# Targeted GC-MS metabolite panel of cultured Breviolum minutum (coral endosymbiont) cells

Breviolum minutum is a dinoflagellate in the family Symbiodiniaceae that lives inside reef corals and can also grow free-living in culture. Cells from an untreated culture in artificial seawater with F/2 medium were pelleted and profiled with a targeted GC-MS panel of organic acids, sugars, amino acids and fatty acids. These untreated cultures keep their naturally associated bacteria.

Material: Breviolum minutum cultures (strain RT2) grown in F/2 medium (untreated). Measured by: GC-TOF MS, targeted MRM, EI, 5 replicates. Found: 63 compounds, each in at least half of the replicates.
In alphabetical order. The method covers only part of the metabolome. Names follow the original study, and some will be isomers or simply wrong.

2-Hydroxybutyric acid
3-Hydroxybutyric acid
Acetoacetic acid
Adipic acid
Alanine
Arachidonic acid
Aspartic acid
beta-Alanine
Capric acid
Caprylic acid
Cholesterol
cis-Aconitic acid
Citramalic acid
Citric acid
Cysteine
Elaidic acid
EPA
Fructose 1-phosphate
Fumaric acid
GABA
Galactitol
Galactose
Galacturonic acid
Gluconic acid
Glucose
Glucose 6-phosphate
Glucuronic acid
Glutamic acid
Glutamine
Glutaric acid
Glyceric acid
Glycerol
Glycine
Glycolic acid
Heptadecanoic acid
Indoleacetic acid
Itaconic acid
Lauric acid
Malic acid
Malonic acid
Maltose
Mannose
Mannose 6-phosphate
Methylsuccinic acid
myo-Inositol
Myristic acid
Nicotinic acid
Oleic acid
Oxalic acid
Palmitic acid
Palmitoleic acid
Pantothenic acid
Phosphoric acid
Pyroglutamic acid
Retinol
Stearic acid
Succinic acid
Threonic acid
Trehalose
Tryptophan
Turanose
Urea
Xylose

The panel covers central carbon metabolites such as TCA-cycle acids, sugars and sugar phosphates, as well as amino acids and saturated and unsaturated fatty acids, including EPA and arachidonic acid. Because associated bacteria are pelleted with the algal cells, some metabolites may come partly from the bacteria.